**Microtubule-associated protein 1Ab (map1ab), Danio rerio [X1WDB0]**

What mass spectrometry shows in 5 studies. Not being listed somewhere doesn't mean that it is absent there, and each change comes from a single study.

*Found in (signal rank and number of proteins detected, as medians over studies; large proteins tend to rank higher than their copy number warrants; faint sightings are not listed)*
- tectum and habenula; rank 200 of 720 (1 study)
- medulla oblongata; rank 230 of 580 (1 study)
- telencephalon; rank 350 of 700 (1 study)
- eye; rank 1200 of 2700 (1 study)
- embryo; rank 1900 of 3800 (1 study)
- PAC2 cells; rank 3200 of 6400 (1 study)
- larva; rank 4000 of 6000 (1 study)

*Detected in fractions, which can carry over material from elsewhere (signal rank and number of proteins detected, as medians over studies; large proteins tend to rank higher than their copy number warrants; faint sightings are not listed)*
- retina photoreceptors, outer segments; rank 78 of 1000 (1 study)